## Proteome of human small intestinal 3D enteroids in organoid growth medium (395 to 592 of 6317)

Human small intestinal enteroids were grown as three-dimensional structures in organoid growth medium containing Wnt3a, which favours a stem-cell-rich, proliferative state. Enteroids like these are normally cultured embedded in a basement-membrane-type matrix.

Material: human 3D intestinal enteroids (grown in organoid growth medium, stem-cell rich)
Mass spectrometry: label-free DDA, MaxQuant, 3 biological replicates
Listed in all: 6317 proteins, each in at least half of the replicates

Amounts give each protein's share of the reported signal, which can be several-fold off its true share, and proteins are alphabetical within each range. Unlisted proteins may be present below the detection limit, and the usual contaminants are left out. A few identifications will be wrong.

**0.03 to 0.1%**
ABCD3 (ATP-binding cassette sub-family D member 3) [P28288]; ACO1 (Cytoplasmic aconitate hydratase) [P21399]; ACOX1 (Peroxisomal acyl-coenzyme A oxidase 1) [Q15067]; ACSL1 (Long-chain-fatty-acid--CoA ligase 1) [P33121]; AGRN (Agrin) [O00468]; AIFM1 (Apoptosis-inducing factor 1, mitochondrial) [O95831]; AK1 (Adenylate kinase isoenzyme 1) [P00568]; AKR1A1 (Aldo-keto reductase family 1 member A1) [P14550]; AKR7A2 (Aflatoxin B1 aldehyde reductase member 2) [O43488]; ALDH1B1 (Aldehyde dehydrogenase X, mitochondrial) [P30837]; ANP32A (Acidic leucine-rich nuclear phosphoprotein 32 family member A) [P39687]; APEH (Acylamino-acid-releasing enzyme) [P13798]; APEX1 (DNA repair nuclease/redox regulator APEX1) [P27695]; APMAP (Adipocyte plasma membrane-associated protein) [Q9HDC9]; ARCN1 (Coatomer subunit delta) [P48444]; ARHGDIA (Rho GDP-dissociation inhibitor 1) [P52565]; ARPC2 (Actin-related protein 2/3 complex subunit 2) [O15144].
ATP5F1C (ATP synthase F(1) complex subunit gamma, mitochondrial) [P36542]; ATP5PB (ATP synthase peripheral stalk subunit b, mitochondrial) [P24539]; B2M (Beta-2-microglobulin) [P61769]; B4DLN1 (Mitochondrial dicarboxylate carrier); BCAP31 (B-cell receptor-associated protein 31) [P51572]; BSG (Basigin) [P35613]; C1QBP (Complement component 1 Q subcomponent-binding protein, mitochondrial) [Q07021]; CA9 (Carbonic anhydrase 9) [Q16790]; CAST (Calpastatin) [P20810]; CDC42 (Cell division control protein 42 homolog) [P60953]; CDH17 (Cadherin-17) [Q12864]; COL18A1 (Collagen alpha-1(XVIII) chain) [P39060]; COMT (Catechol O-methyltransferase) [P21964]; COX4I1 (Cytochrome c oxidase subunit 4 isoform 1, mitochondrial) [P13073]; CPNE3 (Copine-3) [O75131]; CSTB (Cystatin-B) [P04080]; CTSE (Cathepsin E) [P14091].
DDAH1 (N(G),N(G)-dimethylarginine dimethylaminohydrolase 1) [O94760]; DDX1 (ATP-dependent RNA helicase DDX1) [Q92499]; DDX3X (ATP-dependent RNA helicase DDX3X) [O00571]; DHX15 (ATP-dependent RNA helicase DHX15) [O43143]; DLD (Dihydrolipoyl dehydrogenase, mitochondrial) [P09622]; DLST (Dihydrolipoyllysine-residue succinyltransferase component of 2-oxoglutarate dehydrogenase complex, mitochondrial) [P36957]; DSTN (Destrin) [P60981]; EFTUD2 (116 kDa U5 small nuclear ribonucleoprotein component) [Q15029]; EIF2S3/EIF2S3B (Eukaryotic translation initiation factor 2 subunit 3) [P41091]; EIF3C/EIF3CL (Eukaryotic translation initiation factor 3 subunit C) [Q99613]; EIF4A3 (Eukaryotic initiation factor 4A-III) [P38919]; EIF4H (Eukaryotic translation initiation factor 4H) [Q15056]; ELAVL1 (ELAV-like protein 1) [Q15717]; EPCAM (Epithelial cell adhesion molecule) [P16422]; EPHX1 (Epoxide hydrolase 1) [P07099]; ERP44 (Endoplasmic reticulum resident protein 44) [Q9BS26]; ESD (S-formylglutathione hydrolase) [P10768].
ETHE1 (Persulfide dioxygenase ETHE1, mitochondrial) [O95571]; FARSA (Phenylalanine--tRNA ligase alpha subunit) [Q9Y285]; FDPS (Farnesyl pyrophosphate synthase) [P14324]; FDXR (NADPH:adrenodoxin oxidoreductase, mitochondrial) [P22570]; FKBP4 (Peptidyl-prolyl cis-trans isomerase FKBP4) [Q02790]; G6PD (Glucose-6-phosphate 1-dehydrogenase) [P11413]; GARS1 (Glycine--tRNA ligase) [P41250]; GART (Trifunctional purine biosynthetic protein adenosine-3) [P22102]; GATM (Glycine amidinotransferase, mitochondrial) [P50440]; GFPT1 (Glutamine--fructose-6-phosphate aminotransferase [isomerizing] 1) [Q06210]; GLO1 (Lactoylglutathione lyase) [Q04760]; GNAI2 (Guanine nucleotide-binding protein G(i) subunit alpha-2) [P04899]; GNB1 (Guanine nucleotide-binding protein G(I)/G(S)/G(T) subunit beta-1) [P62873]; GOT1 (Aspartate aminotransferase, cytoplasmic) [P17174]; GSR (Glutathione reductase, mitochondrial) [P00390]; GSTM3 (Glutathione S-transferase Mu 3) [P21266]; H1-0 (Histone H1.0) [P07305].
HADH (Hydroxyacyl-coenzyme A dehydrogenase, mitochondrial) [Q16836]; HADHB (Trifunctional enzyme subunit beta, mitochondrial) [P55084]; HDLBP (Vigilin) [Q00341]; HK1 (Hexokinase-1) [P19367]; HK2 (Hexokinase-2) [P52789]; HKDC1 (Hexokinase HKDC1) [Q2TB90]; HLA-A (HLA class I histocompatibility antigen, A alpha chain) [P04439]; HNRNPAB (Heterogeneous nuclear ribonucleoprotein A/B) [Q99729]; HSD17B12 (Very-long-chain 3-oxoacyl-CoA reductase) [Q53GQ0]; HSPH1 (Heat shock protein 105 kDa) [Q92598]; HUWE1 (E3 ubiquitin-protein ligase HUWE1) [Q7Z6Z7]; IARS2 (Isoleucine--tRNA ligase, mitochondrial) [Q9NSE4]; ILF2 (Interleukin enhancer-binding factor 2) [Q12905]; IPO5 (Importin-5) [O00410]; IPO7 (Importin-7) [O95373]; IQGAP2 (Ras GTPase-activating-like protein IQGAP2) [Q13576]; ITPR3 (Inositol 1,4,5-trisphosphate-gated calcium channel ITPR3) [Q14573].
KARS1 (Lysine--tRNA ligase) [Q15046]; KIF5B (Kinesin-1 heavy chain) [P33176]; KTN1 (Kinectin) [Q86UP2]; LARS1 (Leucine--tRNA ligase, cytoplasmic) [Q9P2J5]; LASP1 (LIM and SH3 domain protein 1) [Q14847]; LIMA1 (LIM domain and actin-binding protein 1) [Q9UHB6]; LMNB2 (Lamin-B2) [Q03252]; LMO7 (LIM domain only protein 7) [Q8WWI1]; LONP1 (Lon protease homolog, mitochondrial) [P36776]; LRBA (Lipopolysaccharide-responsive and beige-like anchor protein) [P50851]; LRRC59 (Leucine-rich repeat-containing protein 59) [Q96AG4]; LSS (Lanosterol synthase) [P48449]; MARS1 (Methionine--tRNA ligase, cytoplasmic) [P56192]; MOGS (Mannosyl-oligosaccharide glucosidase) [Q13724]; MTCH2 (Mitochondrial carrier homolog 2) [Q9Y6C9]; MYH10 (Myosin-10) [P35580]; MYO1C (Unconventional myosin-Ic) [O00159].
MYO1D (Unconventional myosin-Id) [O94832]; MYO6 (Unconventional myosin-VI) [Q9UM54]; NAMPT (Nicotinamide phosphoribosyltransferase) [P43490]; NARS1 (Asparagine--tRNA ligase, cytoplasmic) [O43776]; NDUFS1 (NADH-ubiquinone oxidoreductase 75 kDa subunit, mitochondrial) [P28331]; NHERF1 (Na(+)/H(+) exchange regulatory cofactor NHE-RF1) [O14745]; NIBAN2 (Protein Niban 2) [Q96TA1]; NUDC (Nuclear migration protein nudC) [Q9Y266]; OGDH (2-oxoglutarate dehydrogenase complex component E1) [Q02218]; OLA1 (Obg-like ATPase 1) [Q9NTK5]; P4HA1 (Prolyl 4-hydroxylase subunit alpha-1) [P13674]; PCBP2 (Poly(rC)-binding protein 2) [Q15366]; PGM1 (Phosphoglucomutase-1) [P36871]; PIGR (Polymeric immunoglobulin receptor) [P01833]; PKP3 (Plakophilin-3) [Q9Y446]; PLCG1 (1-phosphatidylinositol 4,5-bisphosphate phosphodiesterase gamma-1) [P19174]; PLCH1 (1-phosphatidylinositol 4,5-bisphosphate phosphodiesterase eta-1) [Q4KWH8].
PNP (Purine nucleoside phosphorylase) [P00491]; POR (NADPH--cytochrome P450 reductase) [P16435]; PPA2 (Inorganic pyrophosphatase 2, mitochondrial) [Q9H2U2]; PPL (Periplakin) [O60437]; PPP1CB (Serine/threonine-protein phosphatase PP1-beta catalytic subunit) [P62140]; PSAT1 (Phosphoserine aminotransferase) [Q9Y617]; PSMA1 (Proteasome subunit alpha type-1) [P25786]; PSMA2 (Proteasome subunit alpha type-2) [P25787]; PSMA3 (Proteasome subunit alpha type-3) [P25788]; PSMA6 (Proteasome subunit alpha type-6) [P60900]; PSMA7 (Proteasome subunit alpha type-7) [O14818]; PSMC3 (26S proteasome regulatory subunit 6A) [P17980]; PSMC5 (26S proteasome regulatory subunit 8) [P62195]; PSMC6 (26S proteasome regulatory subunit 10B) [P62333]; PSMD3 (26S proteasome non-ATPase regulatory subunit 3) [O43242]; PSME2 (Proteasome activator complex subunit 2) [Q9UL46]; PTGES3 (Prostaglandin E synthase 3) [Q15185].
QARS1 (Glutamine--tRNA ligase) [P47897]; RAB6A (Ras-related protein Rab-6A) [P20340]; RBBP7 (Histone-binding protein RBBP7) [Q16576]; RBM28 (RNA-binding protein 28) [Q9NW13]; RCN1 (Reticulocalbin-1) [Q15293]; RHOC (Rho-related GTP-binding protein RhoC) [P08134]; RPL11 (Large ribosomal subunit protein uL5) [P62913]; RPL13A (Large ribosomal subunit protein uL13) [P40429]; RPL19 (Large ribosomal subunit protein eL19) [P84098]; RPL21 (Large ribosomal subunit protein eL21) [P46778]; RPL23 (Large ribosomal subunit protein uL14) [P62829]; RPL24 (Large ribosomal subunit protein eL24) [P83731]; RPL27A (Large ribosomal subunit protein uL15) [P46776]; RPL29 (Large ribosomal subunit protein eL29) [P47914]; RPL30 (Large ribosomal subunit protein eL30) [P62888]; RPS15 (Small ribosomal subunit protein uS19) [P62841]; RPS20 (Small ribosomal subunit protein uS10) [P60866].
RPS25 (Small ribosomal subunit protein eS25) [P62851]; RPS26/RPS26P11 (Small ribosomal subunit protein eS26) [P62854]; RPS28 (Small ribosomal subunit protein eS28) [P62857]; RUVBL1 (RuvB-like 1) [Q9Y265]; RUVBL2 (RuvB-like 2) [Q9Y230]; S100A14 (Protein S100-A14) [Q9HCY8]; S100A16 (Protein S100-A16) [Q96FQ6]; SCP2 (Sterol carrier protein 2) [P22307]; SEPTIN2 (Septin-2) [Q15019]; SERPINB5 (Serpin B5) [P36952]; SF3B3 (Splicing factor 3B subunit 3) [Q15393]; SFXN1 (Sideroflexin-1) [Q9H9B4]; SLC25A1 (Tricarboxylate transport protein, mitochondrial) [P53007]; SLC25A24 (Mitochondrial adenyl nucleotide antiporter SLC25A24) [Q6NUK1]; SLC2A1 (Solute carrier family 2, facilitated glucose transporter member 1) [P11166]; SQOR (Sulfide:quinone oxidoreductase, mitochondrial) [Q9Y6N5]; SRSF1 (Serine/arginine-rich splicing factor 1) [Q07955].
SSB (Lupus La protein) [P05455]; SUCLG2 (Succinate--CoA ligase [GDP-forming] subunit beta, mitochondrial) [Q96I99]; SYNCRIP (Heterogeneous nuclear ribonucleoprotein Q) [O60506]; TECR (Very-long-chain enoyl-CoA reductase) [Q9NZ01]; TINAGL1 (Tubulointerstitial nephritis antigen-like) [Q9GZM7]; TM9SF3 (Transmembrane 9 superfamily member 3) [Q9HD45]; TPR (Nucleoprotein TPR) [P12270]; TTLL12 (Tubulin--tyrosine ligase-like protein 12) [Q14166]; TWF2 (Twinfilin-2) [Q6IBS0]; U2AF2 (Splicing factor U2AF 65 kDa subunit) [P26368]; UBE2N (Ubiquitin-conjugating enzyme E2 N) [P61088]; UGDH (UDP-glucose 6-dehydrogenase) [O60701]; UGP2 (UTP--glucose-1-phosphate uridylyltransferase) [Q16851]; UQCRC1 (Cytochrome b-c1 complex subunit 1, mitochondrial) [P31930]; VAPA (Vesicle-associated membrane protein-associated protein A) [Q9P0L0]; VDAC3 (Non-selective voltage-gated ion channel VDAC3) [Q9Y277]; VPS35 (Vacuolar protein sorting-associated protein 35) [Q96QK1].
YARS1 (Tyrosine--tRNA ligase, cytoplasmic) [P54577]; YBX1 (Y-box-binding protein 1) [P67809].

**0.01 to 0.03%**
AK3 (GTP:AMP phosphotransferase AK3, mitochondrial) [Q9UIJ7]; ATP13A1 (Endoplasmic reticulum transmembrane helix translocase) [Q9HD20]; COPE (Coatomer subunit epsilon) [O14579]; CYB5B (Cytochrome b5 type B) [O43169]; HMGA1 (High mobility group protein HMG-I/HMG-Y) [P17096]; PSMB1 (Proteasome subunit beta type-1) [P20618]; PSMC2 (26S proteasome regulatory subunit 7) [P35998]; RTCB (RNA-splicing ligase RtcB homolog) [Q9Y3I0]; SRRM2 (Serine/arginine repetitive matrix protein 2) [Q9UQ35].